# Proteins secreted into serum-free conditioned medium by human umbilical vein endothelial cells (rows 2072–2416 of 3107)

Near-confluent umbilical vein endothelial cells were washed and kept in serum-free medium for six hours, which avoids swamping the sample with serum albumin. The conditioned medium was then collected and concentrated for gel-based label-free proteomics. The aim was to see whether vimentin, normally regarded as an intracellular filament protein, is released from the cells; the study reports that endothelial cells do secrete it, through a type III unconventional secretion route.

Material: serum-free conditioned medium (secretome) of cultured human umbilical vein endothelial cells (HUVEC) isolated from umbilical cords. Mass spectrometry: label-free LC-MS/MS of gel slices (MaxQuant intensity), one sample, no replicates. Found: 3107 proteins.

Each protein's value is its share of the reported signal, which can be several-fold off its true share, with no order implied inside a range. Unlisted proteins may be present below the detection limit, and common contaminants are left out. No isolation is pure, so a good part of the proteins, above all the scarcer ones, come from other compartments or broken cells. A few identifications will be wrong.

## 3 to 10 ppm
• AARSD1 – Alanyl-tRNA editing protein Aarsd1 — annotated in: cytoplasm
• ABLIM1 – Actin-binding LIM protein 1 — annotated in: cytoplasm and cytoskeleton
• ACAA1 – 3-ketoacyl-CoA thiolase, peroxisomal — annotated in: peroxisome
• ACOX1 – Peroxisomal acyl-coenzyme A oxidase 1 — annotated in: peroxisome
• ACY1 – Aminoacylase-1 — annotated in: cytoplasm
• ADD3 – Gamma-adducin — annotated in: cytoplasm and cytoskeleton
• AFDN – Afadin — annotated in: cell junction and adherens junction
• AMIGO2 – Amphoterin-induced protein 2 — annotated in: cell membrane and nucleus
• ANGPT1 – Angiopoietin-1 — annotated in: secreted
• ARFGAP3 – ADP-ribosylation factor GTPase-activating protein 3 — annotated in: cytoplasm and Golgi
• ARHGAP29 – Rho GTPase-activating protein 29
• ARIH2 – E3 ubiquitin-protein ligase ARIH2 — annotated in: nucleus and cytoplasm
• ARL2BP – ADP-ribosylation factor-like protein 2-binding protein — annotated in: cytoplasm and mitochondrion
• ARL6IP5 – PRA1 family protein 3 — annotated in: endoplasmic reticulum and cell membrane
• ARSB – Arylsulfatase B — annotated in: lysosome and cell surface
• ASAP1 – Arf-GAP with SH3 domain, ANK repeat and PH domain-containing protein 1 — annotated in: cytoplasm and membrane
• ASRGL1 – Isoaspartyl peptidase/L-asparaginase — annotated in: cytoplasm
• ATG7 – Ubiquitin-like modifier-activating enzyme ATG7 — annotated in: cytoplasm and preautophagosomal structure
• ATP2A2 – Sarcoplasmic/endoplasmic reticulum calcium ATPase 2 — annotated in: endoplasmic reticulum and sarcoplasmic reticulum membrane
• ATP5F1D – ATP synthase F(1) complex subunit delta, mitochondrial — annotated in: mitochondrion
• ATXN2L – Ataxin-2-like protein — annotated in: membrane and cytoplasm
• B3GNT2 – N-acetyllactosaminide beta-1,3-N-acetylglucosaminyltransferase 2 — annotated in: Golgi
• BAG2 – BAG family molecular chaperone regulator 2
• BAG6 – Large proline-rich protein BAG6 — annotated in: cytoplasm and cytosol
• BCAR1 – Breast cancer anti-estrogen resistance protein 1 — annotated in: cell junction and focal adhesion
• BCAS2 – Pre-mRNA-splicing factor SPF27 — annotated in: nucleus and nucleolus
• BDH2 – Dehydrogenase/reductase SDR family member 6 — annotated in: cytoplasm
• BMX – Cytoplasmic tyrosine-protein kinase BMX — annotated in: cytoplasm
• BPNT2 – Golgi-resident adenosine 3',5'-bisphosphate 3'-phosphatase — annotated in: Golgi
• BST2 – Bone marrow stromal antigen 2 — annotated in: Golgi and cell membrane
• CADM4 – Cell adhesion molecule 4 — annotated in: membrane
• CARHSP1 – Calcium-regulated heat-stable protein 1 — annotated in: cytoplasm and p-body
• CBL – E3 ubiquitin-protein ligase CBL — annotated in: cytoplasm and cell membrane
• CCDC6 – Coiled-coil domain-containing protein 6 — annotated in: cytoplasm and cytoskeleton
• CHMP1A – Charged multivesicular body protein 1a — annotated in: cytoplasm and endosome membrane
• CHST3 – Carbohydrate sulfotransferase 3 — annotated in: Golgi
• CLASP1 – CLIP-associating protein 1 — annotated in: cytoplasm and cytoskeleton
• CLIC3 – Chloride intracellular channel protein 3 — annotated in: nucleus and membrane
• CLPB – Mitochondrial disaggregase — annotated in: mitochondrion
• CLUH – Clustered mitochondria protein homolog — annotated in: cytoplasm and cytoplasmic granule
• CNOT1 – CCR4-NOT transcription complex subunit 1 — annotated in: cytoplasm and p-body
• CNPY4 – Protein canopy homolog 4 — annotated in: secreted
• COG7 – Conserved oligomeric Golgi complex subunit 7 — annotated in: Golgi
• COMMD1 – COMM domain-containing protein 1 — annotated in: nucleus and cytoplasm
• COMMD4 – COMM domain-containing protein 4 — annotated in: cytoplasm and nucleus
• COMMD9 – COMM domain-containing protein 9 — annotated in: nucleus and cytoplasmic vesicle
• COPS8 – COP9 signalosome complex subunit 8 — annotated in: cytoplasm and nucleus
• CRYL1 – Lambda-crystallin homolog — annotated in: cytoplasm
• CSF1 – Macrophage colony-stimulating factor 1 — annotated in: cell membrane and secreted
• CST6 – Cystatin-M — annotated in: secreted
• CTBP1 – C-terminal-binding protein 1 — annotated in: cytoplasm and nucleus
• CTBS – Di-N-acetylchitobiase — annotated in: lysosome
• CWC22 – Pre-mRNA-splicing factor CWC22 homolog — annotated in: nucleus
• CWF19L1 – CWF19-like protein 1
• CXCL6 – C-X-C motif chemokine 6 — annotated in: secreted
• DCAF7 – DDB1- and CUL4-associated factor 7 — annotated in: cytoplasm and nucleus
• DCTPP1 – dCTP pyrophosphatase 1 — annotated in: mitochondrion and nucleus
• DDOST – Dolichyl-diphosphooligosaccharide--protein glycosyltransferase 48 kDa subunit — annotated in: endoplasmic reticulum
• DDT/DDTL – D-dopachrome decarboxylase — annotated in: cytoplasm
• DEFA3/DEFA1 – Neutrophil defensin 3 — annotated in: secreted
• DHX29 – ATP-dependent RNA helicase DHX29 — annotated in: cytoplasm
• DIP2B – Disco-interacting protein 2 homolog B — annotated in: cell projection and dendrite
• DOCK1 – Dedicator of cytokinesis protein 1 — annotated in: cytoplasm and membrane
• DR1 – Protein Dr1 — annotated in: nucleus
• DRAP1 – Dr1-associated corepressor — annotated in: nucleus
• E5RGS7 – LIM zinc-binding domain-containing protein
• ECI2 – Enoyl-CoA delta isomerase 2 — annotated in: mitochondrion and peroxisome
• EDIL3 – EGF-like repeat and discoidin I-like domain-containing protein 3 — annotated in: secreted
• EIF1AD – Probable RNA-binding protein EIF1AD — annotated in: nucleus
• EIF4EBP1 – Eukaryotic translation initiation factor 4E-binding protein 1 — annotated in: cytoplasm and nucleus
• ELP2 – Elongator complex protein 2 — annotated in: cytoplasm and nucleus
• ENSA – Alpha-endosulfine — annotated in: cytoplasm
• EXOSC4 – Exosome complex component RRP41 — annotated in: cytoplasm and nucleus
• FAHD2A/FAHD2B – Oxaloacetate tautomerase FAHD2A, mitochondrial — annotated in: mitochondrion
• FARSA – Phenylalanine--tRNA ligase alpha subunit — annotated in: cytoplasm
• FBXL18 – F-box/LRR-repeat protein 18
• FBXO22 – F-box only protein 22 — annotated in: cytoplasm and nucleus
• FCGRT – IgG receptor FcRn large subunit p51 — annotated in: cell membrane and endosome membrane
• FGF2 – Fibroblast growth factor 2 — annotated in: secreted and nucleus
• FIS1 – Mitochondrial fission 1 protein — annotated in: mitochondrion and peroxisome
• FKBP5 – Peptidyl-prolyl cis-trans isomerase FKBP5 — annotated in: cytoplasm and nucleus
• FLRT3 – Leucine-rich repeat transmembrane protein FLRT3 — annotated in: cell membrane and presynaptic cell membrane
• FN3KRP – Ketosamine-3-kinase
• FNDC3B – Fibronectin type III domain-containing protein 3B — annotated in: membrane
• FRAS1 – Extracellular matrix organizing protein FRAS1 — annotated in: cell membrane
• FTO – Alpha-ketoglutarate-dependent dioxygenase FTO — annotated in: nucleus and cytoplasm
• FUCA2 – Plasma alpha-L-fucosidase — annotated in: secreted
• FURIN – Furin — annotated in: Golgi and cell membrane
• GALK2 – N-acetylgalactosamine kinase
• GAPVD1 – GTPase-activating protein and VPS9 domain-containing protein 1 — annotated in: membrane and endosome
• GBP4 – Guanylate-binding protein 4 — annotated in: Golgi and cytoplasm
• GCLC – Glutamate--cysteine ligase catalytic subunit
• GEMIN6 – Gem-associated protein 6 — annotated in: nucleus and nucleoplasm
• GFM1 – Elongation factor G, mitochondrial — annotated in: mitochondrion
• GGACT – Gamma-glutamylaminecyclotransferase
• GNAS – Guanine nucleotide-binding protein G(s) subunit alpha isoforms short — annotated in: cell membrane
• GNL1 – Guanine nucleotide-binding protein-like 1
• GOPC – Golgi-associated PDZ and coiled-coil motif-containing protein — annotated in: cytoplasm and Golgi
• GPHN – Gephyrin — annotated in: postsynaptic cell membrane and cell membrane
• GPRC5A – Retinoic acid-induced protein 3 — annotated in: cell membrane and cytoplasmic vesicle membrane
• GRSF1 – G-rich sequence factor 1 — annotated in: mitochondrion and cytoplasm
• GSDME – Gasdermin-E — annotated in: cell membrane and cytoplasm
• GSTM2 – Glutathione S-transferase Mu 2 — annotated in: cytoplasm
• GTF2F1 – General transcription factor IIF subunit 1 — annotated in: nucleus
• GTF2F2 – General transcription factor IIF subunit 2 — annotated in: nucleus
• GUSB – Beta-glucuronidase — annotated in: lysosome
• H6PD – GDH/6PGL endoplasmic bifunctional protein — annotated in: endoplasmic reticulum
• HADHB – Trifunctional enzyme subunit beta, mitochondrial — annotated in: mitochondrion and endoplasmic reticulum
• HDHD2 – Haloacid dehalogenase-like hydrolase domain-containing protein 2
• HEATR1 – HEAT repeat-containing protein 1 — annotated in: nucleus and nucleolus
• HEG1 – Protein HEG homolog 1 — annotated in: cell membrane and cell junction
• HEXIM1 – Protein HEXIM1 — annotated in: nucleus and cytoplasm
• HIP1R – Huntingtin-interacting protein 1-related protein — annotated in: cytoplasm and perinuclear region
• HMGN1 – Non-histone chromosomal protein HMG-14 — annotated in: nucleus and cytoplasm
• HMGN2/HMGN3 – Non-histone chromosomal protein HMG-17 — annotated in: nucleus and cytoplasm
• HMOX1 – Heme oxygenase 1 — annotated in: endoplasmic reticulum
• HS1BP3 – HCLS1-binding protein 3
• HSD17B10 – 3-hydroxyacyl-CoA dehydrogenase type-2 — annotated in: mitochondrion
• HSPA4L – Heat shock 70 kDa protein 4L — annotated in: cytoplasm and nucleus
• HTRA2 – Serine protease HTRA2, mitochondrial — annotated in: mitochondrion and endoplasmic reticulum
• IGF2 – Insulin-like growth factor 2 — annotated in: secreted
• IGF2BP1 – Insulin-like growth factor 2 mRNA-binding protein 1 — annotated in: nucleus and cytoplasm
• IGF2BP3 – Insulin-like growth factor 2 mRNA-binding protein 3 — annotated in: nucleus and cytoplasm
• IGSF8 – Immunoglobulin superfamily member 8 — annotated in: cell membrane
• ILKAP – Integrin-linked kinase-associated serine/threonine phosphatase 2C — annotated in: cytoplasm
• IMPDH1 – Inosine-5'-monophosphate dehydrogenase 1 — annotated in: cytoplasm and nucleus
• INA/NEFM/NEFL – Alpha-internexin
• INTS3 – Integrator complex subunit 3 — annotated in: nucleus and cytoplasm
• ITGA3 – Integrin alpha-3 — annotated in: cell membrane and cell projection
• ITGBL1 – Integrin beta-like protein 1 — annotated in: secreted
• ITM2B – Integral membrane protein 2B — annotated in: Golgi and cell membrane
• JAG2 – Protein jagged-2 — annotated in: membrane
• KCMF1 – E3 ubiquitin-protein ligase KCMF1 — annotated in: cytoplasm and late endosome
• KCTD5 – BTB/POZ domain-containing protein KCTD5 — annotated in: cytoplasm and cytosol
• KIF5C – Kinesin heavy chain isoform 5C — annotated in: cytoplasm and cytoskeleton
• KRT8 – Keratin, type II cytoskeletal 8 — annotated in: cytoplasm and nucleus
• LARP7 – La-related protein 7 — annotated in: nucleus and nucleoplasm
• LCMT1 – Leucine carboxyl methyltransferase 1
• LONP1 – Lon protease homolog, mitochondrial — annotated in: mitochondrion
• LRP1 – Prolow-density lipoprotein receptor-related protein 1 — annotated in: cell membrane and membrane
• LRP6 – Low-density lipoprotein receptor-related protein 6 — annotated in: cell membrane and endoplasmic reticulum
• LRRC32 – Transforming growth factor beta activator LRRC32 — annotated in: cell membrane and cell surface
• LRRC57 – Leucine-rich repeat-containing protein 57 — annotated in: membrane
• LRSAM1 – E3 ubiquitin-protein ligase LRSAM1 — annotated in: cytoplasm
• LSM2 – U6 snRNA-associated Sm-like protein LSm2 — annotated in: nucleus
• LUC7L3 – Luc7-like protein 3 — annotated in: nucleus
• LZIC – Protein LZIC
• LZTFL1 – Leucine zipper transcription factor-like protein 1 — annotated in: cytoplasm
• MAP2K2 – Dual specificity mitogen-activated protein kinase kinase 2 — annotated in: cytoplasm and membrane
• MAPK9/MAPK10/MAPK8 – Mitogen-activated protein kinase 9 — annotated in: cytoplasm and nucleus
• MCM3 – DNA replication licensing factor MCM3 — annotated in: nucleus and chromosome
• MCM4 – DNA replication licensing factor MCM4 — annotated in: nucleus and chromosome
• MCM7 – DNA replication licensing factor MCM7 — annotated in: nucleus and chromosome
• MEAK7 – MTOR-associated protein MEAK7 — annotated in: membrane and cytoplasm
• MED23 – Mediator of RNA polymerase II transcription subunit 23 — annotated in: nucleus
• METAP1 – Methionine aminopeptidase 1 — annotated in: cytoplasm
• MGAT4B – Alpha-1,3-mannosyl-glycoprotein 4-beta-N-acetylglucosaminyltransferase B — annotated in: Golgi
• MIF4GD – MIF4G domain-containing protein — annotated in: cytoplasm and nucleus
• MOB3A – MOB kinase activator 3A
• MORF4L2 – Mortality factor 4-like protein 2 — annotated in: nucleus
• MPI – Mannose-6-phosphate isomerase — annotated in: cytoplasm
• MPZL1 – Myelin protein zero-like protein 1 — annotated in: membrane
• MROH8 – Protein MROH8
• MRPL39 – Large ribosomal subunit protein mL39 — annotated in: mitochondrion
• MTMR2 – Phosphatidylinositol-3,5-bisphosphate 3-phosphatase MTMR2 — annotated in: cytoplasm and early endosome membrane
• NCBP2 – Nuclear cap-binding protein subunit 2 — annotated in: nucleus and cytoplasm
• NCS1 – Neuronal calcium sensor 1 — annotated in: Golgi and postsynaptic density
• NDRG3 – Protein NDRG3
• NDUFS1 – NADH-ubiquinone oxidoreductase 75 kDa subunit, mitochondrial — annotated in: mitochondrion
• NDUFV2 – NADH dehydrogenase [ubiquinone] flavoprotein 2, mitochondrial — annotated in: mitochondrion
• NELFB – Negative elongation factor B — annotated in: nucleus
• NHP2 – H/ACA ribonucleoprotein complex subunit 2 — annotated in: nucleus and nucleolus
• NISCH – Nischarin — annotated in: cell membrane and cytoplasm
• NMI – N-myc-interactor — annotated in: cytoplasm and nucleus
• NOLC1 – Nucleolar and coiled-body phosphoprotein 1 — annotated in: nucleus and nucleolus
• NRAS – GTPase NRas — annotated in: cell membrane and Golgi
• NTAN1 – Protein N-terminal asparagine amidohydrolase — annotated in: cytoplasm
• OGA – Protein O-GlcNAcase — annotated in: nucleus and cytoplasm
• OGFOD1 – Prolyl 3-hydroxylase OGFOD1 — annotated in: cytoplasm and nucleus
• PCDH17 – Protocadherin-17 — annotated in: cell membrane
• PCDHGC3 – Protocadherin gamma-C3 — annotated in: cell membrane
• PCID2 – PCI domain-containing protein 2 — annotated in: cytoplasm and nucleus
• PCM1 – Pericentriolar material 1 protein — annotated in: cytoplasm and cytoskeleton
• PCYT1A – Choline-phosphate cytidylyltransferase A — annotated in: cytoplasm and cytosol
• PDE12 – 2',5'-phosphodiesterase 12 — annotated in: mitochondrion
• PDE6D – Retinal rod rhodopsin-sensitive cGMP 3',5'-cyclic phosphodiesterase subunit delta — annotated in: cytoplasm and cytosol
• PDGFD – Platelet-derived growth factor D — annotated in: secreted
• PDHB – Pyruvate dehydrogenase E1 component subunit beta, mitochondrial — annotated in: mitochondrion
• PDXP – Chronophin — annotated in: cytoplasm and cytosol
• PFN2 – Profilin-2 — annotated in: cytoplasm and cytoskeleton
• PHF6 – PHD finger protein 6 — annotated in: nucleus and nucleolus
• PIK3AP1 – Phosphoinositide 3-kinase adapter protein 1 — annotated in: cytoplasm and cell membrane
• PLP2 – Proteolipid protein 2 — annotated in: membrane
• PLVAP – Plasmalemma vesicle-associated protein — annotated in: cell membrane and membrane
• POLE3 – DNA polymerase epsilon subunit 3 — annotated in: nucleus
• POLR1C – DNA-directed RNA polymerases I and III subunit RPAC1 — annotated in: nucleus and nucleolus
• POLR2D – DNA-directed RNA polymerase II subunit RPB4 — annotated in: nucleus
• PPBP – Platelet basic protein — annotated in: secreted
• PPIL4 – Peptidyl-prolyl cis-trans isomerase-like 4 — annotated in: nucleus
• PPM1B – Protein phosphatase 1B — annotated in: cytoplasm and cytosol
• PPP3R1 – Calcineurin subunit B type 1 — annotated in: cytoplasm and cytosol
• PPP4R2 – Serine/threonine-protein phosphatase 4 regulatory subunit 2 — annotated in: cytoplasm and cytoskeleton
• PPP6R1 – Serine/threonine-protein phosphatase 6 regulatory subunit 1 — annotated in: cytoplasm
• PPP6R3 – Serine/threonine-protein phosphatase 6 regulatory subunit 3 — annotated in: cytoplasm and nucleus
• PRXL2B – Prostamide/prostaglandin F synthase — annotated in: cytoplasm and cytosol
• PSG4/PSG9/PSG6 – Pregnancy-specific beta-1-glycoprotein 4 — annotated in: secreted
• PSMB9 – Proteasome subunit beta type-9 — annotated in: cytoplasm and nucleus
• PSME3IP1 – PSME3-interacting protein — annotated in: nucleus
• PSME4 – Proteasome activator complex subunit 4 — annotated in: cytoplasm and cytosol
• PTP4A2 – Protein tyrosine phosphatase type IVA 2 — annotated in: cell membrane and early endosome
• PTPRE – Receptor-type tyrosine-protein phosphatase epsilon — annotated in: cell membrane and cytoplasm
• PTPRM – Receptor-type tyrosine-protein phosphatase mu — annotated in: cell membrane
• PUS7 – Pseudouridylate synthase 7 homolog — annotated in: nucleus
• PYM1 – Partner of Y14 and mago — annotated in: cytoplasm and nucleus
• QKI – KH domain-containing RNA-binding protein QKI — annotated in: nucleus and cytoplasm
• RAB1B – Ras-related protein Rab-1B — annotated in: cytoplasm and membrane
• RAB35 – Ras-related protein Rab-35 — annotated in: cell membrane and membrane
• RAB3D – Ras-related protein Rab-3D — annotated in: cell membrane
• RAB5B – Ras-related protein Rab-5B — annotated in: cell membrane and early endosome membrane
• RAB8A – Ras-related protein Rab-8A — annotated in: cell membrane and Golgi
• RABEP2 – Rab GTPase-binding effector protein 2 — annotated in: cytoplasm and early endosome
• RABGAP1 – Rab GTPase-activating protein 1 — annotated in: cytoplasm and cytosol
• RAD50 – DNA repair protein RAD50 — annotated in: nucleus and chromosome
• RALY – RNA-binding protein Raly — annotated in: nucleus
• RANBP6 – Ran-binding protein 6 — annotated in: cytoplasm and nucleus
• RAPH1 – Ras-associated and pleckstrin homology domains-containing protein 1 — annotated in: cell membrane and cell projection
• RBMS1/RBMS3 – RNA-binding motif, single-stranded-interacting protein 1 — annotated in: nucleus
• RBP1 – Retinol-binding protein 1 — annotated in: cytoplasm and lipid droplet
• RBX1 – E3 ubiquitin-protein ligase RBX1 — annotated in: cytoplasm and nucleus
• RCN2 – Reticulocalbin-2 — annotated in: endoplasmic reticulum
• RECK – Reversion-inducing cysteine-rich protein with Kazal motifs — annotated in: cell membrane
• RELA – Transcription factor p65 — annotated in: nucleus and cytoplasm
• RFTN1 – Raftlin — annotated in: cell membrane and cytoplasm
• RHEB – GTP-binding protein Rheb — annotated in: endomembrane system and lysosome
• RHOG – Rho-related GTP-binding protein RhoG — annotated in: cell membrane
• RIPOR1 – Rho family-interacting cell polarization regulator 1 — annotated in: cytoplasm and Golgi
• RLIG1 – RNA ligase 1
• RND3 – Rho-related GTP-binding protein RhoE — annotated in: Golgi
• RNF14 – E3 ubiquitin-protein ligase RNF14 — annotated in: cytoplasm and nucleus
• RNMT – mRNA cap guanine-N(7) methyltransferase — annotated in: nucleus
• RPIA – Ribose-5-phosphate isomerase
• RPL13A – Large ribosomal subunit protein uL13 — annotated in: cytoplasm
• RPL15 – Large ribosomal subunit protein eL15 — annotated in: cytoplasm
• RPL18 – Large ribosomal subunit protein eL18 — annotated in: cytoplasm and cytosol
• RPL28 – Large ribosomal subunit protein eL28 — annotated in: cytoplasm
• RPL29 – Large ribosomal subunit protein eL29 — annotated in: cytoplasm
• RPL34 – Large ribosomal subunit protein eL34 — annotated in: cytoplasm and cytosol
• RPL35A – Large ribosomal subunit protein eL33 — annotated in: cytoplasm
• RPN2 – Dolichyl-diphosphooligosaccharide--protein glycosyltransferase subunit 2 — annotated in: endoplasmic reticulum
• RPS15A – Small ribosomal subunit protein uS8 — annotated in: cytoplasm and nucleus
• RPS2 – Small ribosomal subunit protein uS5 — annotated in: cytoplasm and nucleus
• RPS23 – Small ribosomal subunit protein uS12 — annotated in: cytoplasm and cytosol
• RPS26P11/RPS26 – Putative ribosomal protein eS26-like
• S100A10 – Protein S100-A10
• S100A9 – Protein S100-A9 — annotated in: secreted and cytoplasm
• SAFB – Scaffold attachment factor B1 — annotated in: nucleus
• SAMHD1 – Deoxynucleoside triphosphate triphosphohydrolase SAMHD1 — annotated in: nucleus and chromosome
• SART3 – Spliceosome associated factor 3, U4/U6 recycling protein — annotated in: nucleus and nucleoplasm
• SCRN1 – Secernin-1 — annotated in: cytoplasm
• SDF2 – Stromal cell-derived factor 2 — annotated in: secreted
• SDF2L1 – Stromal cell-derived factor 2-like protein 1 — annotated in: endoplasmic reticulum
• SELENOH – Selenoprotein H
• SEMA4C – Semaphorin-4C — annotated in: postsynaptic density membrane and cytoplasmic vesicle
• SEMA5A – Semaphorin-5A — annotated in: membrane
• SF1 – Splicing factor 1 — annotated in: nucleus
• SH3PXD2B – SH3 and PX domain-containing protein 2B — annotated in: cytoplasm and cell projection
• SKIC2 – Superkiller complex protein 2 — annotated in: nucleus and cytoplasm
• SLC1A5 – Neutral amino acid transporter B(0) — annotated in: cell membrane and melanosome
• SLC25A3 – Solute carrier family 25 member 3 — annotated in: mitochondrion
• SLC25A5 – ADP/ATP translocase 2 — annotated in: mitochondrion and membrane
• SLC38A2 – Sodium-coupled neutral amino acid symporter 2 — annotated in: cell membrane
• SLIT2 – Slit homolog 2 protein — annotated in: secreted
• SLITRK5 – SLIT and NTRK-like protein 5 — annotated in: membrane
• SLK – STE20-like serine/threonine-protein kinase — annotated in: cytoplasm
• SNAPIN – SNARE-associated protein Snapin — annotated in: membrane and cytoplasm
• SNRK – SNF-related serine/threonine-protein kinase — annotated in: nucleus
• SNRPB2 – U2 small nuclear ribonucleoprotein B'' — annotated in: nucleus
• SNU13 – NHP2-like protein 1 — annotated in: nucleus and nucleolus
• SP100 – Nuclear autoantigen Sp-100 — annotated in: nucleus and pml body
• SPECC1L – Cytospin-A — annotated in: cytoplasm and cytoskeleton
• SPG21 – Maspardin — annotated in: cytoplasm and cytosol
• SPR – Sepiapterin reductase — annotated in: cytoplasm
• SQSTM1 – Sequestosome-1 — annotated in: cytoplasmic vesicle and autophagosome
• SRGAP2 – SLIT-ROBO Rho GTPase-activating protein 2 — annotated in: cell membrane and cell projection
• SRPRA – Signal recognition particle receptor subunit alpha — annotated in: endoplasmic reticulum
• SRSF5 – Serine/arginine-rich splicing factor 5 — annotated in: nucleus
• SSU72 – RNA polymerase II subunit A C-terminal domain phosphatase SSU72 — annotated in: nucleus and cytoplasm
• STAG2 – Cohesin subunit SA-2 — annotated in: nucleus and chromosome
• STAMBP – STAM-binding protein — annotated in: nucleus and membrane
• STK4 – Serine/threonine-protein kinase 4 — annotated in: cytoplasm and nucleus
• STX4 – Syntaxin-4 — annotated in: cell membrane and cell projection
• STXBP3 – Syntaxin-binding protein 3 — annotated in: cytoplasm and cytosol
• SULT1A1/SULT1A2 – Sulfotransferase 1A1 — annotated in: cytoplasm
• SUPT5H – Transcription elongation factor SPT5 — annotated in: nucleus
• SYNE2 – Nesprin-2 — annotated in: nucleus and sarcoplasmic reticulum membrane
• SYNGR2 – Synaptogyrin-2 — annotated in: cytoplasmic vesicle membrane and cytoplasmic vesicle
• SYNPO – Synaptopodin — annotated in: cytoplasm and cytoskeleton
• SYPL1 – Synaptophysin-like protein 1 — annotated in: cytoplasmic vesicle membrane and melanosome
• TACC1 – Transforming acidic coiled-coil-containing protein 1 — annotated in: cytoplasm and nucleus
• TBCD – Tubulin-specific chaperone D — annotated in: cell junction and tight junction
• TBCE – Tubulin-specific chaperone E — annotated in: cytoplasm and cytoskeleton
• TCERG1 – Transcription elongation regulator 1 — annotated in: nucleus
• TEX10 – Testis-expressed protein 10 — annotated in: nucleus and nucleoplasm
• THOC3 – THO complex subunit 3 — annotated in: nucleus
• TIA1 – Cytotoxic granule associated RNA binding protein TIA1 — annotated in: nucleus and cytoplasm
• TIMM13 – Mitochondrial import inner membrane translocase subunit Tim13 — annotated in: mitochondrion
• TKFC – Triokinase/FMN cyclase
• TLE3 – Transducin-like enhancer protein 3 — annotated in: nucleus
• TM9SF3 – Transmembrane 9 superfamily member 3 — annotated in: membrane
• TMED7/TICAM2 – Transmembrane emp24 domain-containing protein 7 — annotated in: endoplasmic reticulum and Golgi
• TMED9 – Transmembrane emp24 domain-containing protein 9 — annotated in: endoplasmic reticulum and Golgi
• TMSB4X – Thymosin beta-4 — annotated in: cytoplasm and cytoskeleton
• TMTC3 – Protein O-mannosyl-transferase TMTC3 — annotated in: membrane and endoplasmic reticulum
• TOM1 – Target of Myb1 membrane trafficking protein — annotated in: cytoplasm and endosome membrane
• TOMM70 – Mitochondrial import receptor subunit TOM70 — annotated in: mitochondrion
• TOP2B – DNA topoisomerase 2-beta — annotated in: nucleus and nucleolus
• TOR4A – Torsin-4A — annotated in: membrane
• TP53BP1 – TP53-binding protein 1 — annotated in: nucleus and chromosome
• TRAPPC4 – Trafficking protein particle complex subunit 4 — annotated in: postsynaptic cell membrane and Golgi
• TRIM47 – E3 ubiquitin-protein ligase TRIM47 — annotated in: cytoplasm and nucleus
• TRIR – Telomerase RNA component interacting RNase
• TSPAN6 – Tetraspanin-6 — annotated in: membrane
• UBE2E2/UBE2E3/UBE2E1 – Ubiquitin-conjugating enzyme E2 E2
• UBE2Q1 – Ubiquitin-conjugating enzyme E2 Q1 — annotated in: nucleus and cell projection
• UBE2R2 – Ubiquitin-conjugating enzyme E2 R2
• UBE2S – Ubiquitin-conjugating enzyme E2 S
• UBE3A – Ubiquitin-protein ligase E3A — annotated in: cytoplasm and nucleus
• UBL4A – Ubiquitin-like protein 4A — annotated in: cytoplasm and cytosol
• UBP1 – Upstream-binding protein 1 — annotated in: nucleus
• UBR1 – E3 ubiquitin-protein ligase UBR1 — annotated in: cytoplasm and cytosol
• UFSP2 – Ufm1-specific protease 2 — annotated in: endoplasmic reticulum and cytoplasm
• VAV2 – Guanine nucleotide exchange factor VAV2
• VPS13C – Intermembrane lipid transfer protein VPS13C — annotated in: mitochondrion and lipid droplet
• VPS25 – Vacuolar protein-sorting-associated protein 25 — annotated in: cytoplasm and endosome membrane
• VTI1B – Vesicle transport through interaction with t-SNAREs homolog 1B — annotated in: early endosome membrane and late endosome membrane
• WDR13 – WD repeat-containing protein 13 — annotated in: nucleus
• WDR26 – WD repeat-containing protein 26 — annotated in: cytoplasm and nucleus
• WDR48 – WD repeat-containing protein 48 — annotated in: nucleus and cytoplasm
• WNK1 – Serine/threonine-protein kinase WNK1 — annotated in: cytoplasm and nucleus
• YARS2 – Tyrosine--tRNA ligase, mitochondrial — annotated in: mitochondrion
• YBX3 – Y-box-binding protein 3 — annotated in: cytoplasm and nucleus
• YES1 – Tyrosine-protein kinase Yes — annotated in: cell membrane and cytoplasm
• YRDC – Threonylcarbamoyl-AMP synthase — annotated in: cytoplasm and mitochondrion
• ZBTB8OS – Protein archease
• ZC3HAV1 – Zinc finger CCCH-type antiviral protein 1 — annotated in: cytoplasm and nucleus